flgL – Flagellar hook-associated protein FlgL in Pseudomonas putida

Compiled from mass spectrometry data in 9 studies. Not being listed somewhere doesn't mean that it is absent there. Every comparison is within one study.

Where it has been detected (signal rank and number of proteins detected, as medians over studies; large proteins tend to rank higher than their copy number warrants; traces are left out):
* cultured cells; #980 of 1900 (8 studies, middle half 890 to 1200)

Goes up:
* evolved strain LSM1 vs parental strain JE3692, both in glucose minimal medium — cells of engineered Pseudomonas putida KT2440 strains — 1.7-fold (n=4)
* evolved strain LSM1 vs parental strain JE3692, both in high sugar mixture medium — cells of engineered Pseudomonas putida KT2440 strains — 3.8-fold (n=4)
* 24 h vs 8 h in deepwell plates — Pseudomonas putida KT2440 engineered strain 2595 — 2.6-fold (n=3)
* 48 h vs 8 h in deepwell plates — Pseudomonas putida KT2440 engineered strain 2595 — 3.6-fold (n=3)
* 24 h vs 8 h in tubes — Pseudomonas putida KT2440 engineered strain 2595 — 2.4-fold (n=3)
* CRISPRi PP_0812+PP_0813+PP_0814 vs control strain — Pseudomonas putida KT2440 CRISPRi strains engineered for isoprenol production — 3.2-fold (n=3)

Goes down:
* fleQ deletion vs parent strain — engineered Pseudomonas putida KT2440 strain 2162 cells — quantified only in parent 2162 (n=4)
* gacA deletion vs parent strain — engineered Pseudomonas putida KT2440 strain 2162 cells — 32-fold (n=4)
* 1 g/L isoprenol vs no isoprenol — Pseudomonas putida KT2440 carrying an empty vector — 13-fold (n=4)
* CRISPRi PP_0368+PP_0528+PP_0812 vs control strain — Pseudomonas putida KT2440 CRISPRi strains engineered for isoprenol production — 3.9-fold (n=3)
* CRISPRi PP_0812+PP_2136 vs control strain — Pseudomonas putida KT2440 CRISPRi strains engineered for isoprenol production — 3.4-fold (n=3)
* 0.2 mM NaF vs no NaF in crcB deletion — Pseudomonas putida KT2440 cells in early exponential growth — 1.7-fold (n=3)

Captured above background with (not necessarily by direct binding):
* PQQ2 probe vs native PQQ — Pseudomonas putida KT2440 cells labeled in situ and enriched on streptavidin — quantified only in PQQ2 probe (n=4)
* PQQ6 probe vs native PQQ — Pseudomonas putida KT2440 cells labeled in situ and enriched on streptavidin — quantified only in PQQ6 probe (n=4)
* PQQ8 probe vs native PQQ — Pseudomonas putida KT2440 cells labeled in situ and enriched on streptavidin — quantified only in PQQ8 probe (n=4)
* PQQ4 probe vs native PQQ — Pseudomonas putida KT2440 cells labeled in situ and enriched on streptavidin — quantified only in PQQ4 probe (n=4)